Sf3a3 Splicing factor 3a, subunit 3 in Rattus norvegicus [Q4KLI7]

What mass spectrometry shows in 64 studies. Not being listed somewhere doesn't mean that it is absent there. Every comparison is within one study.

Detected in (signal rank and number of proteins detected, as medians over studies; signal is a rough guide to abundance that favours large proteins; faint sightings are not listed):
- R28 cells	rank 270 of 4200 (1 study)
- neurointermediate lobe of pituitary	rank 610 of 7400 (2 studies, 550 to 670)
- INS-1 cells	rank 580 of 5000 (1 study)
- ovary	rank 510 of 2400 (1 study)
- thymus	rank 660 of 3800 (1 study)
- heart primordium	rank 950 of 7200 (1 study)
- INS-1E cells	rank 1100 of 6300 (2 studies, 900 to 1200)
- astrocytes	rank 840 of 3700 (1 study)
- primitive heart tube	rank 1300 of 7100 (1 study)
- testis	rank 1200 of 4400 (2 studies, 1100 to 1200)
- oligodendrocyte precursor cells	rank 1000 of 3400 (1 study)
- atrial cardiomyocytes	rank 1200 of 4400 (1 study)
- lung	rank 1700 of 7600 (2 studies)
- cerebellum molecular layer	rank 1400 of 5100 (1 study)
- NR8383 cells	rank 1600 of 6000 (1 study)
- RCS cells	rank 1200 of 3400 (1 study)
- bone marrow mesenchymal stromal cells	rank 1900 of 7300 (1 study)
- glomerulus	rank 1800 of 6200 (1 study)
- trigeminal ganglion	rank 1600 of 4800 (1 study)
- cultured neuronal cells	rank 1800 of 6300 (1 study)
- cardiomyocyte-neuron co-culture	rank 1200 of 2500 (1 study)
- kidney	rank 1900 of 6200 (4 studies, 1600 to 2700)
- cortical neurons	rank 1400 of 3300 (2 studies, 1300 to 1500)
- biotube graft	rank 1000 of 1600 (1 study)
- cardiomyocytes	rank 1700 of 4200 (2 studies, 1500 to 1900)
- kidney tubules	rank 2100 of 5900 (1 study)
- PC12 cells	rank 1700 of 3700 (2 studies, 1500 to 1900)
- prostate	rank 1700 of 3900 (1 study)
- cerebellar white matter	rank 2000 of 4900 (1 study)
- colon	rank 1300 of 1800 (1 study)
- liver	rank 1900 of 3900 (6 studies, 1500 to 2400)
- right atrium	rank 2300 of 5700 (1 study)
- left atrium	rank 2300 of 5600 (1 study)
- heart left ventricle	rank 1800 of 3400 (3 studies, 1800 to 2400)
- spermatids	rank 2100 of 4200 (1 study)
- medial amygdala	rank 2200 of 4500 (1 study)
- frontal cortex	rank 2800 of 6700 (1 study)
- submandibular gland	rank 2300 of 4700 (1 study)
- left ventricle	rank 2500 of 5400 (1 study)
- hippocampus	rank 2600 of 5600 (5 studies, 1800 to 3300)
- brain	rank 2700 of 6100 (2 studies, 2000 to 3500)
- spermatocytes	rank 2300 of 4300 (1 study)
- nucleus accumbens	rank 2700 of 5900 (2 studies, 1900 to 3600)
- right ventricle	rank 2700 of 5300 (1 study)
- Sertoli cells	rank 2500 of 4400 (1 study)
- heart	rank 2600 of 4600 (5 studies, 2300 to 2700)
- spinal cord	rank 3200 of 6700 (2 studies, 2300 to 4100)

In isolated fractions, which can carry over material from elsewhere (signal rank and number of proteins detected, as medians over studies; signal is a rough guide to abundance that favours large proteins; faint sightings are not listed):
- forebrain, nucleus	rank 210 of 850 (1 study)
- INS-1E cells, nucleus	rank 710 of 9300 (1 study)
- INS-1E cells, membranes	rank 1100 of 9300 (1 study)

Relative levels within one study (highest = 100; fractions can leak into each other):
- testis 100, lung 53, kidney 44, skeletal muscle 25
- microvascular fragment spheroids 100, angiotumoroids 56, tumor cell spheroids 31
- fractions of INS-1E cells: nucleus 100, membranes 34, whole 33, cytoplasm 10

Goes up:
- angiotumoroid (tumor cells plus microvascular fragments) vs tumor cell spheroid, in angiotumoroids of primary rat breast tumor cells co-cultured with adipose-derived microvascular fragments in low-attachment culture vs spheroids of primary rat breast tumor cells grown in low-attachment culture: 1.7× (n=4)
- 3 days of differentiation vs undifferentiated myoblasts, in membrane-enriched fraction of rat L6 myoblast cell line differentiated into myotubes: 1.4× (n=3)

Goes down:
- angiotumoroid (tumor cells plus microvascular fragments) vs microvascular fragment spheroid, in angiotumoroids of primary rat breast tumor cells co-cultured with adipose-derived microvascular fragments in low-attachment culture vs spheroids of rat adipose-derived microvascular fragments grown in low-attachment culture: 1.8× (n=4)

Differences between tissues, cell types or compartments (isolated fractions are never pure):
- cardiac fibroblasts vs cardiomyocytes, in Rattus norvegicus: 2.3× lower (n=3)
- defect callus with scaffold vs contralateral bone, diabetic rats, 21 days, in femoral bone tissue of rats: 1.4× lower (n=4)
- cytoplasm vs total lysate, in Rattus norvegicus INS-1E cells: 4.4× lower (n=3)
- nucleus vs total lysate, in Rattus norvegicus INS-1E cells: 2.8× higher (n=3)
- leg muscle vs kidney, in Rattus norvegicus: 1.6× lower (n=4)
- testis vs kidney, in Rattus norvegicus: 2.2× higher (n=4)
- testis vs liver, in Rattus norvegicus: 2.1× higher (n=3)